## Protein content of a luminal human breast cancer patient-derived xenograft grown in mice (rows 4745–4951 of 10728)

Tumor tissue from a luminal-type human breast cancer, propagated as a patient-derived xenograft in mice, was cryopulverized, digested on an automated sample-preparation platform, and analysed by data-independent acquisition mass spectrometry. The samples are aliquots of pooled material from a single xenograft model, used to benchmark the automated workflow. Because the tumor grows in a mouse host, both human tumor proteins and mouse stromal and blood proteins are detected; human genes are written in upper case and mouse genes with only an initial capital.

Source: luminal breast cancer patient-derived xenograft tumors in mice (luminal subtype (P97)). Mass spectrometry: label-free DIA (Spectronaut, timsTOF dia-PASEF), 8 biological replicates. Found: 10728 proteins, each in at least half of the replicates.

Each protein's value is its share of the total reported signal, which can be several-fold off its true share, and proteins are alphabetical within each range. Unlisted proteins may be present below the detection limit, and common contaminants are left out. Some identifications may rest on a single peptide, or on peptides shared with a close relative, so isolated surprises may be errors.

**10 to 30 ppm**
Aacs – Acetoacetyl-CoA synthetase from Mus musculus
ABCA2 – ATP-binding cassette sub-family A member 2 from Homo sapiens
ABI3BP – Target of Nesh-SH3 from Homo sapiens
Acadm – Medium-chain specific acyl-CoA dehydrogenase, mitochondrial from Mus musculus
Acads – Short-chain specific acyl-CoA dehydrogenase, mitochondrial from Mus musculus
Acadvl – Very long-chain specific acyl-CoA dehydrogenase, mitochondrial from Mus musculus
ACSL4 – Long-chain-fatty-acid--CoA ligase 4 from Homo sapiens
AGA – N(4)-(beta-N-acetylglucosaminyl)-L-asparaginase from Homo sapiens
AIDA – Axin interactor, dorsalization-associated protein from Homo sapiens
Aif1 – Allograft inflammatory factor 1 from Mus musculus
Aldh4a1 – Delta-1-pyrroline-5-carboxylate dehydrogenase, mitochondrial from Mus musculus
ALG14 – UDP-N-acetylglucosamine transferase subunit ALG14 from Homo sapiens
Anapc1 – Anaphase-promoting complex subunit 1 from Mus musculus
Apod – Apolipoprotein D from Mus musculus
Appl2 – DCC-interacting protein 13-beta from Mus musculus
ARAF – Serine/threonine-protein kinase A-Raf from Homo sapiens
ARHGAP5 – Rho GTPase-activating protein 5 from Homo sapiens
ARID2 – AT-rich interactive domain-containing protein 2 from Homo sapiens
ASPN – Asporin from Homo sapiens
ATP5MJ – ATP synthase F(0) complex subunit j, mitochondrial from Homo sapiens
B4galt1 – Beta-1,4-galactosyltransferase 1 from Mus musculus
BAD – Bcl2-associated agonist of cell death from Homo sapiens
BCL9L – B-cell CLL/lymphoma 9-like protein from Homo sapiens
CACUL1 – CDK2-associated and cullin domain-containing protein 1 from Homo sapiens
Camp – Cathelicidin antimicrobial peptide from Mus musculus
CAMSAP2 – Calmodulin-regulated spectrin-associated protein 2 from Homo sapiens
Carmil1 – F-actin-uncapping protein LRRC16A from Mus musculus
Casp1 – Caspase-1 from Mus musculus
Casq1 – Calsequestrin-1 from Mus musculus
Ccdc22 – Coiled-coil domain-containing protein 22 from Mus musculus
CCDC25 – Coiled-coil domain-containing protein 25 from Homo sapiens
CD46 – Membrane cofactor protein from Homo sapiens
CDK16 – Cyclin-dependent kinase 16 from Homo sapiens
CEP350 – Centrosome-associated protein 350 from Homo sapiens
CHN1 – N-chimaerin from Homo sapiens
CLASP2 – CLIP-associating protein 2 from Homo sapiens
CLPTM1L – Lipid scramblase CLPTM1L from Homo sapiens
CNOT6L – CCR4-NOT transcription complex subunit 6-like from Homo sapiens
COBL – Protein cordon-bleu from Homo sapiens
Cpb2 – Carboxypeptidase B2 from Mus musculus
CRBN – Protein cereblon from Homo sapiens
CTCF – Transcriptional repressor CTCF from Homo sapiens
CTSZ – Cathepsin Z from Homo sapiens
Czib – CXXC motif containing zinc binding protein from Mus musculus
Dars1 – Aspartate--tRNA ligase, cytoplasmic from Mus musculus
DCAF11 – DDB1- and CUL4-associated factor 11 from Homo sapiens
DCAF5 – DDB1- and CUL4-associated factor 5 from Homo sapiens
DDA1 – DET1- and DDB1-associated protein 1 from Homo sapiens
Ddah2 – Putative hydrolase DDAH2 from Mus musculus
Ddost – Dolichyl-diphosphooligosaccharide--protein glycosyltransferase 48 kDa subunit from Mus musculus
DDX20 – Probable ATP-dependent RNA helicase DDX20 from Homo sapiens
DEF6 – Differentially expressed in FDCP 6 homolog from Homo sapiens
DEPTOR – DEP domain-containing mTOR-interacting protein from Homo sapiens
Dlst – Dihydrolipoyllysine-residue succinyltransferase component of 2-oxoglutarate dehydrogenase complex, mitochondrial from Mus musculus
DPCD – Protein DPCD from Homo sapiens
EGLN1 – Egl nine homolog 1 from Homo sapiens
Eif4g1 – Eukaryotic translation initiation factor 4 gamma 1 from Mus musculus
ELF1 – ETS-related transcription factor Elf-1 from Homo sapiens
ELP6 – Elongator complex protein 6 from Homo sapiens
EMC8 – ER membrane protein complex subunit 8 from Homo sapiens
Emilin2 – EMILIN-2 from Mus musculus
FAM120C – Constitutive coactivator of PPAR-gamma-like protein 2 from Homo sapiens
Farsa – Phenylalanine--tRNA ligase alpha subunit from Mus musculus
Fdps – Farnesyl pyrophosphate synthase from Mus musculus
FHL3 – Four and a half LIM domains protein 3 from Homo sapiens
FKBP11 – Peptidyl-prolyl cis-trans isomerase FKBP11 from Homo sapiens
FOCAD – Focadhesin from Homo sapiens
FRYL – Protein furry homolog-like from Homo sapiens
Fxr1 – RNA-binding protein FXR1 from Mus musculus
GALNT3 – Polypeptide N-acetylgalactosaminyltransferase 3 from Homo sapiens
GATB – Glutamyl-tRNA(Gln) amidotransferase subunit B, mitochondrial from Homo sapiens
GCHFR – GTP cyclohydrolase 1 feedback regulatory protein from Homo sapiens
GDAP2 – Ganglioside-induced differentiation-associated protein 2 from Homo sapiens
GK – Glycerol kinase from Homo sapiens
Glul – Glutamine synthetase from Mus musculus
GMIP – GEM-interacting protein from Homo sapiens
GP2 – Pancreatic secretory granule membrane major glycoprotein GP2 from Homo sapiens
Gtf2e1 – General transcription factor IIE subunit 1 from Mus musculus
Hectd3 – E3 ubiquitin-protein ligase HECTD3 from Mus musculus
HIRA – Protein HIRA from Homo sapiens
Hnrnpul1 – Heterogeneous nuclear ribonucleoprotein U-like protein 1 from Mus musculus
IDNK – Probable gluconokinase from Homo sapiens
IQSEC1 – IQ motif and SEC7 domain-containing protein 1 from Homo sapiens
KANK2 – KN motif and ankyrin repeat domain-containing protein 2 from Homo sapiens
Kcnab2 – Voltage-gated potassium channel subunit beta-2 from Mus musculus
KMO – Kynurenine 3-monooxygenase from Homo sapiens
Lactb – Serine beta-lactamase-like protein LACTB, mitochondrial from Mus musculus
LIMD1 – LIM domain-containing protein 1 from Homo sapiens
Lnpk – Endoplasmic reticulum junction formation protein lunapark from Mus musculus
LRCH3 – DISP complex protein LRCH3 from Homo sapiens
Lrrc15 – Leucine-rich repeat-containing protein 15 from Mus musculus
LRRC8A – Volume-regulated anion channel subunit LRRC8A from Homo sapiens
Lsm4 – U6 snRNA-associated Sm-like protein LSm4 from Mus musculus
LYRM7 – Complex III assembly factor LYRM7 from Homo sapiens
LZTR1 – Leucine-zipper-like transcriptional regulator 1 from Homo sapiens
MAPKAPK3 – MAP kinase-activated protein kinase 3 from Homo sapiens
MBNL2 – Muscleblind-like protein 2 from Homo sapiens
MCU – Calcium uniporter protein, mitochondrial from Homo sapiens
Mdp1 – Magnesium-dependent phosphatase 1 from Mus musculus
MED12 – Mediator of RNA polymerase II transcription subunit 12 from Homo sapiens
MED23 – Mediator of RNA polymerase II transcription subunit 23 from Homo sapiens
MED27 – Mediator of RNA polymerase II transcription subunit 27 from Homo sapiens
METTL9 – Protein-L-histidine N-pros-methyltransferase from Homo sapiens
Mfap4 – Microfibril-associated glycoprotein 4 from Mus musculus
MIDEAS – Mitotic deacetylase-associated SANT domain protein from Homo sapiens
MIX23 – Protein MIX23 from Homo sapiens
MMGT1 – ER membrane protein complex subunit 5 from Homo sapiens
Mmrn2 – Multimerin-2 from Mus musculus
Mocs3 – Adenylyltransferase and sulfurtransferase MOCS3 from Mus musculus
MRPL20 – Large ribosomal subunit protein bL20m from Homo sapiens
Mylk – Myosin light chain kinase, smooth muscle from Mus musculus
NAA40 – N-alpha-acetyltransferase 40 from Homo sapiens
Naaa – N-acylethanolamine-hydrolyzing acid amidase from Mus musculus
NCOR1 – Nuclear receptor corepressor 1 from Homo sapiens
Ndufa7 – NADH dehydrogenase [ubiquinone] 1 alpha subcomplex subunit 7 from Mus musculus
NDUFAF4 – NADH dehydrogenase [ubiquinone] 1 alpha subcomplex assembly factor 4 from Homo sapiens
Nle1 – Notchless protein homolog 1 from Mus musculus
NLRP2 – NACHT, LRR and PYD domains-containing protein 2 from Homo sapiens
Nomo1 – BOS complex subunit NOMO1 from Mus musculus
NOP14 – Nucleolar protein 14 from Homo sapiens
OXCT1 – Succinyl-CoA:3-ketoacid coenzyme A transferase 1, mitochondrial from Homo sapiens
P3h3 – Prolyl 3-hydroxylase 3 from Mus musculus
PCDH1 – Protocadherin-1 from Homo sapiens
Pdia5 – Protein disulfide-isomerase A5 from Mus musculus
PDPR – Pyruvate dehydrogenase phosphatase regulatory subunit, mitochondrial from Homo sapiens
Pepd – Xaa-Pro dipeptidase from Mus musculus
PEX1 – Peroxisomal ATPase PEX1 from Homo sapiens
Pglyrp2 – N-acetylmuramoyl-L-alanine amidase from Mus musculus
Pkn1 – Serine/threonine-protein kinase N1 from Mus musculus
Plekho2 – Pleckstrin homology domain-containing family O member 2 from Mus musculus
PMF1 – Polyamine-modulated factor 1 from Homo sapiens
PNO1 – RNA-binding protein PNO1 from Homo sapiens
POGLUT3 – Protein O-glucosyltransferase 3 from Homo sapiens
PPP1R11 – E3 ubiquitin-protein ligase PPP1R11 from Homo sapiens
PPP1R1B – Protein phosphatase 1 regulatory subunit 1B from Homo sapiens
PPP6R1 – Serine/threonine-protein phosphatase 6 regulatory subunit 1 from Homo sapiens
PRPF38A – Pre-mRNA-splicing factor 38A from Homo sapiens
Prxl2a – Peroxiredoxin-like 2A from Mus musculus
Psmb1 – Proteasome subunit beta type-1 from Mus musculus
Psmb9 – Proteasome subunit beta type-9 from Mus musculus
Psme2 – Proteasome activator complex subunit 2 from Mus musculus
PTGES – Prostaglandin E synthase from Homo sapiens
Ptgr1 – Prostaglandin reductase 1 from Mus musculus
PTPN9 – Tyrosine-protein phosphatase non-receptor type 9 from Homo sapiens
Ptpre – Receptor-type tyrosine-protein phosphatase epsilon from Mus musculus
QPRT – Nicotinate-nucleotide pyrophosphorylase [carboxylating] from Homo sapiens
QSOX1 – Sulfhydryl oxidase 1 from Homo sapiens
QTRT2 – Queuine tRNA-ribosyltransferase accessory subunit 2 from Homo sapiens
RAB12 – Ras-related protein Rab-12 from Homo sapiens
RAB43 – Ras-related protein Rab-43 from Homo sapiens
RAI14 – Ankycorbin from Homo sapiens
RETSAT – All-trans-retinol 13,14-reductase from Homo sapiens
RFX1 – MHC class II regulatory factor RFX1 from Homo sapiens
Rida – 2-iminobutanoate/2-iminopropanoate deaminase from Mus musculus
RPP40 – Ribonuclease P protein subunit p40 from Homo sapiens
Rps3a – Small ribosomal subunit protein eS1 from Mus musculus
RPS6KA4 – Ribosomal protein S6 kinase alpha-4 from Homo sapiens
RUNX1 – Runt-related transcription factor 1 from Homo sapiens
SARG – Specifically androgen-regulated gene protein from Homo sapiens
Scarb2 – Lysosome membrane protein 2 from Mus musculus
SCGN – Secretagogin from Homo sapiens
SCRN2 – Secernin-2 from Homo sapiens
Sdf2l1 – Stromal cell-derived factor 2-like protein 1 from Mus musculus
Sephs1 – Selenide, water dikinase 1 from Mus musculus
Septin11 – Septin-11 from Mus musculus
SFSWAP – Splicing factor, suppressor of white-apricot homolog from Homo sapiens
Sgpl1 – Sphingosine-1-phosphate lyase 1 from Mus musculus
SGSM3 – Small G protein signaling modulator 3 from Homo sapiens
SMN1 – Survival motor neuron protein from Homo sapiens
Sod2 – Superoxide dismutase [Mn], mitochondrial from Mus musculus
SORL1 – Sortilin-related receptor from Homo sapiens
SPAST – Spastin from Homo sapiens
SRBD1 – S1 RNA-binding domain-containing protein 1 from Homo sapiens
Ssr4 – Translocon-associated protein subunit delta from Mus musculus
ST3GAL1 – CMP-N-acetylneuraminate-beta-galactosamide-alpha-2,3-sialyltransferase 1 from Homo sapiens
STIM1 – Stromal interaction molecule 1 from Homo sapiens
SUDS3 – Sin3 histone deacetylase corepressor complex component SDS3 from Homo sapiens
SUZ12 – Polycomb protein SUZ12 from Homo sapiens
TAB2 – TGF-beta-activated kinase 1 and MAP3K7-binding protein 2 from Homo sapiens
TAF4 – Transcription initiation factor TFIID subunit 4 from Homo sapiens
TBC1D23 – TBC1 domain family member 23 from Homo sapiens
TBC1D5 – TBC1 domain family member 5 from Homo sapiens
TMA16 – Translation machinery-associated protein 16 from Homo sapiens
TMEM115 – Transmembrane protein 115 from Homo sapiens
TP53I3 – Quinone oxidoreductase PIG3 from Homo sapiens
TRIM47 – E3 ubiquitin-protein ligase TRIM47 from Homo sapiens
TRIO – Triple functional domain protein from Homo sapiens
TRIP4 – Activating signal cointegrator 1 from Homo sapiens
TXNDC15 – Thioredoxin domain-containing protein 15 from Homo sapiens
TYMS – Thymidylate synthase from Homo sapiens
Uba2 – SUMO-activating enzyme subunit 2 from Mus musculus
UBE2T – Ubiquitin-conjugating enzyme E2 T from Homo sapiens
UHRF2 – E3 ubiquitin-protein ligase UHRF2 from Homo sapiens
URB1 – Nucleolar pre-ribosomal-associated protein 1 from Homo sapiens
UTP20 – Small subunit processome component 20 homolog from Homo sapiens
VANGL1 – Vang-like protein 1 from Homo sapiens
Vars1 – Valine--tRNA ligase from Mus musculus
VAV2 – Guanine nucleotide exchange factor VAV2 from Homo sapiens
VEZF1 – Vascular endothelial zinc finger 1 from Homo sapiens
VRK3 – Serine/threonine-protein kinase VRK3 from Homo sapiens
WASL – Actin nucleation-promoting factor WASL from Homo sapiens
WDR55 – WD repeat-containing protein 55 from Homo sapiens
XPO4 – Exportin-4 from Homo sapiens
Yars1 – Tyrosine--tRNA ligase, cytoplasmic from Mus musculus
YIPF5 – Protein YIPF5 from Homo sapiens
YTHDF1 – YTH domain-containing family protein 1 from Homo sapiens
ZG16B – Pancreatic adenocarcinoma up-regulated factor from Homo sapiens